Title: TP53RK (TP53 regulating kinase) in Chlorocebus sabaeus

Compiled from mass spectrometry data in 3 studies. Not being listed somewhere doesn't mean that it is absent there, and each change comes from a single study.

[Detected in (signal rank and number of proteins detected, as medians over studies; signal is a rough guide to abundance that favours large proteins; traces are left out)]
* COS-7 cells	no. 2700 of 7900 (1 study)
* Vero E6 cells	no. 2200 of 5100 (2 studies, 1200 to 3300)
* Vero E6 cells (Chlorocebus sabaeus with Severe acute respiratory syndrome coronavirus 2)	no. 2300 of 5200 (2 studies, 1700 to 2900)